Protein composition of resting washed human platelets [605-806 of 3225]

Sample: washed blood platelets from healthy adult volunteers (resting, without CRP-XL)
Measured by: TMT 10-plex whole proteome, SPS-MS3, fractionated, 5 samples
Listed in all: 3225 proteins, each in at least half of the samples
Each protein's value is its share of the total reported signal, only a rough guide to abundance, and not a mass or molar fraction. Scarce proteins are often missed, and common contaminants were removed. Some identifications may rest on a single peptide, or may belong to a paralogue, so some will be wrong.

rank	gene	protein	amount (%)
605	TMED9	Transmembrane emp24 domain-containing protein 9	0.02
606	DOCK10	Dedicator of cytokinesis protein 10	0.02
607	SCYL2	SCY1-like protein 2	0.02
608	GNG11	Guanine nucleotide-binding protein G(I)/G(S)/G(O) subunit gamma-11	0.02
609	WASF2	Actin-binding protein WASF2	0.02
610	VPS35	Vacuolar protein sorting-associated protein 35	0.02
611	COPS2	COP9 signalosome complex subunit 2	0.02
612	PRKG1	cGMP-dependent protein kinase 1	0.02
613	DUSP3	Dual specificity protein phosphatase 3	0.02
614	MAP4	Microtubule-associated protein 4	0.019
615	USP47	Ubiquitin carboxyl-terminal hydrolase 47	0.019
616	STK4	Serine/threonine-protein kinase 4	0.019
617	NAPRT	Nicotinate phosphoribosyltransferase	0.019
618	HSD17B10	3-hydroxyacyl-CoA dehydrogenase type-2	0.019
619	SPECC1	Cytospin-B	0.019
620	PDE3A	cGMP-inhibited 3',5'-cyclic phosphodiesterase 3A	0.019
621	HCLS1	Hematopoietic lineage cell-specific protein	0.019
622	PRKACA	cAMP-dependent protein kinase catalytic subunit alpha	0.019
623	CRKL	Crk-like protein	0.019
624	PRDX2	Peroxiredoxin-2	0.019
625	GC	Vitamin D-binding protein	0.019
626	PDHB	Pyruvate dehydrogenase E1 component subunit beta, mitochondrial	0.019
627	PTPRJ	Receptor-type tyrosine-protein phosphatase eta	0.019
628	ALDH16A1	Aldehyde dehydrogenase family 16 member A1	0.018
629	PACS1	Phosphofurin acidic cluster sorting protein 1	0.018
630	COPS4	COP9 signalosome complex subunit 4	0.018
631	ITIH2	Inter-alpha-trypsin inhibitor heavy chain H2	0.018
632	ATP2C1	Calcium-transporting ATPase type 2C member 1	0.018
633	HTT	Huntingtin	0.018
634	PDCD10	Programmed cell death protein 10	0.018
635	PCSK6	Proprotein convertase subtilisin/kexin type 6	0.018
636	RAB6A	Ras-related protein Rab-6A	0.018
637	NSFL1C	NSFL1 cofactor p47	0.018
638	MVP	Major vault protein	0.018
639	MDH1	Malate dehydrogenase, cytoplasmic	0.018
640	CALCOCO1	Calcium-binding and coiled-coil domain-containing protein 1	0.018
641	MTDH	Protein LYRIC	0.018
642	PSMD1	26S proteasome non-ATPase regulatory subunit 1	0.018
643	NAPG	Gamma-soluble NSF attachment protein	0.018
644	DLST	Dihydrolipoyllysine-residue succinyltransferase component of 2-oxoglutarate dehydrogenase complex, mitochondrial	0.018
645	PLG	Plasminogen	0.018
646	CA2	Carbonic anhydrase 2	0.018
647	CFH	Complement factor H	0.018
648	APRT	Adenine phosphoribosyltransferase	0.018
649	STXBP3	Syntaxin-binding protein 3	0.018
650	PRKCQ	Protein kinase C theta type	0.018
651	CRLF3	Cytokine receptor-like factor 3	0.018
652	ARF4	ADP-ribosylation factor 4	0.017
653	PSMD12	26S proteasome non-ATPase regulatory subunit 12	0.017
654	ACO1	Cytoplasmic aconitate hydratase	0.017
655	SUCLA2	Succinate--CoA ligase [ADP-forming] subunit beta, mitochondrial	0.017
656	TMED8	Protein TMED8	0.017
657	SLC16A3	Monocarboxylate transporter 4	0.017
658	RAB5C	Ras-related protein Rab-5C	0.017
659	ARPC1B	Actin-related protein 2/3 complex subunit 1B	0.017
660	RRBP1	Ribosome-binding protein 1	0.017
661	STMN1	Stathmin	0.017
662	HLA-B	HLA class I histocompatibility antigen, B alpha chain	0.017
663	KIAA0513	Uncharacterized protein KIAA0513	0.017
664	COX5B	Cytochrome c oxidase subunit 5B, mitochondrial	0.017
665	STRN	Striatin	0.017
666	RAC1	Ras-related C3 botulinum toxin substrate 1	0.017
667	RTN3	Reticulon-3	0.017
668	PSMC6	26S proteasome regulatory subunit 10B	0.017
669	TARS1	Threonine--tRNA ligase 1, cytoplasmic	0.017
670	RTCB	RNA-splicing ligase RtcB homolog	0.017
671	CAST	Calpastatin	0.017
672	TMEM63A	Mechanosensitive cation channel TMEM63A	0.017
673	LETM1	Mitochondrial proton/calcium exchanger protein	0.017
674	CAB39	Calcium-binding protein 39	0.017
675	SERPINE2	Glia-derived nexin	0.017
676	PAFAH1B1	Platelet-activating factor acetylhydrolase IB subunit beta	0.017
677	DOCK8	Dedicator of cytokinesis protein 8	0.017
678	VIM	Vimentin	0.017
679	ADCY6	Adenylate cyclase type 6	0.017
680	PSMD14	26S proteasome non-ATPase regulatory subunit 14	0.016
681	VAPB	Vesicle-associated membrane protein-associated protein B/C	0.016
682	C1orf198	Uncharacterized protein C1orf198	0.016
683	SEC31A	Protein transport protein Sec31A	0.016
684	ECH1	Delta(3,5)-Delta(2,4)-dienoyl-CoA isomerase, mitochondrial	0.016
685	PPM1F	Protein phosphatase 1F	0.016
686	CRACD	Capping protein-inhibiting regulator of actin dynamics	0.016
687	TBCB	Tubulin-folding cofactor B	0.016
688	TSPAN9	Tetraspanin-9	0.016
689	RAB8B	Ras-related protein Rab-8B	0.016
690	DOK3	Docking protein 3	0.016
691	SERPINA3	Alpha-1-antichymotrypsin	0.016
692	IVD	Isovaleryl-CoA dehydrogenase, mitochondrial	0.016
693	BID	BH3-interacting domain death agonist	0.016
694	AKT1	RAC-alpha serine/threonine-protein kinase	0.016
695	NUCB1	Nucleobindin-1	0.016
696	UQCRFS1	Cytochrome b-c1 complex subunit Rieske, mitochondrial	0.016
697	NCK2	Cytoplasmic protein NCK2	0.016
698	MAP3K5	Mitogen-activated protein kinase kinase kinase 5	0.016
699	ARF6	ADP-ribosylation factor 6	0.016
700	OXCT1	Succinyl-CoA:3-ketoacid coenzyme A transferase 1, mitochondrial	0.016
701	P2RX1	P2X purinoceptor 1	0.016
702	RGS6	Regulator of G-protein signaling 6	0.016
703	PRDX5	Peroxiredoxin-5, mitochondrial	0.016
704	UACA	Uveal autoantigen with coiled-coil domains and ankyrin repeats	0.016
705	RARS1	Arginine--tRNA ligase, cytoplasmic	0.016
706	PSMA1	Proteasome subunit alpha type-1	0.015
707	NEK9	Serine/threonine-protein kinase Nek9	0.015
708	EIF2S3	Eukaryotic translation initiation factor 2 subunit 3	0.015
709	PRKAG1	5'-AMP-activated protein kinase subunit gamma-1	0.015
710	ACADM	Medium-chain specific acyl-CoA dehydrogenase, mitochondrial	0.015
711	ATP5ME	ATP synthase F(0) complex subunit e, mitochondrial	0.015
712	CHMP2A	Charged multivesicular body protein 2a	0.015
713	RUVBL2	RuvB-like 2	0.015
714	WIPF1	WAS/WASL-interacting protein family member 1	0.015
715	TBC1D15	TBC1 domain family member 15	0.015
716	SLC25A5	ADP/ATP translocase 2	0.015
717	EIF2S2	Eukaryotic translation initiation factor 2 subunit 2	0.015
718	UBE2M	NEDD8-conjugating enzyme Ubc12	0.015
719	CD109	CD109 antigen	0.015
720	FYN	Tyrosine-protein kinase Fyn	0.015
721	RRAS	Ras-related protein R-Ras	0.015
722	TMED7	Transmembrane emp24 domain-containing protein 7	0.015
723	COMT	Catechol O-methyltransferase	0.015
724	MLEC	Malectin	0.015
725	GRHPR	Glyoxylate reductase/hydroxypyruvate reductase	0.015
726	ESD	S-formylglutathione hydrolase	0.015
727	HPX	Hemopexin	0.015
728	ATP8A1	Phospholipid-transporting ATPase IA	0.014
729	LAMTOR1	Ragulator complex protein LAMTOR1	0.014
730	STX4	Syntaxin-4	0.014
731	HPCAL1	Hippocalcin-like protein 1	0.014
732	PRKCA	Protein kinase C alpha type	0.014
733	EPB41	Protein 4.1	0.014
734	ACOX1	Peroxisomal acyl-coenzyme A oxidase 1	0.014
735	FRMD4B	FERM domain-containing protein 4B	0.014
736	UFC1	Ubiquitin-fold modifier-conjugating enzyme 1	0.014
737	TXNRD1	Thioredoxin reductase 1, cytoplasmic	0.014
738	AP1B1	AP-1 complex subunit beta-1	0.014
739	GET3	ATPase GET3	0.014
740	XPO7	Exportin-7	0.014
741	SFXN3	Sideroflexin-3	0.014
742	INPP4B	Inositol polyphosphate 4-phosphatase type II	0.014
743	RAB2A	Ras-related protein Rab-2A	0.014
744	CSE1L	Exportin-2	0.014
745	MAVS	Mitochondrial antiviral-signaling protein	0.014
746	CDS2	Phosphatidate cytidylyltransferase 2	0.014
747	LRRFIP1	Leucine-rich repeat flightless-interacting protein 1	0.014
748	TXNL1	Thioredoxin-like protein 1	0.014
749	GPS1	COP9 signalosome complex subunit 1	0.014
750	VTN	Vitronectin	0.014
751	SH3GL1	Endophilin-A2	0.014
752	TMED4	Transmembrane emp24 domain-containing protein 4	0.014
753	RENBP	N-acylglucosamine 2-epimerase	0.014
754	AP3D1	AP-3 complex subunit delta-1	0.014
755	EPS15	Epidermal growth factor receptor substrate 15	0.014
756	RUVBL1	RuvB-like 1	0.014
757	CYB5R1	NADH-cytochrome b5 reductase 1	0.014
758	AGPS	Alkyldihydroxyacetonephosphate synthase, peroxisomal	0.014
759	DAPP1	Dual adapter for phosphotyrosine and 3-phosphotyrosine and 3-phosphoinositide	0.014
760	OPTN	Optineurin	0.014
761	SCFD1	Sec1 family domain-containing protein 1	0.014
762	EXOC4	Exocyst complex component 4	0.014
763	CARS1	Cysteine--tRNA ligase, cytoplasmic	0.014
764	ZMPSTE24	CAAX prenyl protease 1 homolog	0.013
765	F11R	Junctional adhesion molecule A	0.013
766	DDX6	Probable ATP-dependent RNA helicase DDX6	0.013
767	TM9SF2	Transmembrane 9 superfamily member 2	0.013
768	ARFGEF1	Brefeldin A-inhibited guanine nucleotide-exchange protein 1	0.013
769	CHCHD3	MICOS complex subunit MIC19	0.013
770	PRRC1	Protein PRRC1	0.013
771	EGF	Pro-epidermal growth factor	0.013
772	SEPTIN9	Septin-9	0.013
773	DNM1	Dynamin-1	0.013
774	ENSA	Alpha-endosulfine	0.013
775	CCS	Copper chaperone for superoxide dismutase	0.013
776	EXOC3	Exocyst complex component 3	0.013
777	PABPC1	Polyadenylate-binding protein 1	0.013
778	STRAP	Serine-threonine kinase receptor-associated protein	0.013
779	EIF3L	Eukaryotic translation initiation factor 3 subunit L	0.013
780	ATE1	Arginyl-tRNA--protein transferase 1	0.013
781	IGHM	Immunoglobulin heavy constant mu	0.013
782	PSMC5	26S proteasome regulatory subunit 8	0.013
783	PLA2G4A	Cytosolic phospholipase A2	0.013
784	ACOT7	Cytosolic acyl coenzyme A thioester hydrolase	0.013
785	INPP5A	Inositol polyphosphate-5-phosphatase A	0.013
786	INPP5B	Type II inositol 1,4,5-trisphosphate 5-phosphatase	0.013
787	SCAMP2	Secretory carrier-associated membrane protein 2	0.013
788	PRKACB	cAMP-dependent protein kinase catalytic subunit beta	0.013
789	STON2	Stonin-2	0.013
790	PCBP1	Poly(rC)-binding protein 1	0.013
791	SEC11A	Signal peptidase complex catalytic subunit SEC11A	0.013
792	ABHD11	sn-1-specific diacylglycerol lipase ABHD11	0.013
793	PTPN1	Tyrosine-protein phosphatase non-receptor type 1	0.013
794	EIF3A	Eukaryotic translation initiation factor 3 subunit A	0.013
795	ATP6V1B2	V-type proton ATPase subunit B, brain isoform	0.013
796	PTTG1IP	Pituitary tumor-transforming gene 1 protein-interacting protein	0.013
797	SNX12	Sorting nexin-12	0.013
798	COPG2	Coatomer subunit gamma-2	0.013
799	NDUFA9	NADH dehydrogenase [ubiquinone] 1 alpha subcomplex subunit 9, mitochondrial	0.012
800	BRK1	Protein BRICK1	0.012
801	NME2	Nucleoside diphosphate kinase B	0.012
802	NPLOC4	Nuclear protein localization protein 4 homolog	0.012
803	SCCPDH	Saccharopine dehydrogenase-like oxidoreductase	0.012
804	INPP5D	Phosphatidylinositol 3,4,5-trisphosphate 5-phosphatase 1	0.012
805	FKBP3	Peptidyl-prolyl cis-trans isomerase FKBP3	0.012
806	MAPKAPK3	MAP kinase-activated protein kinase 3	0.012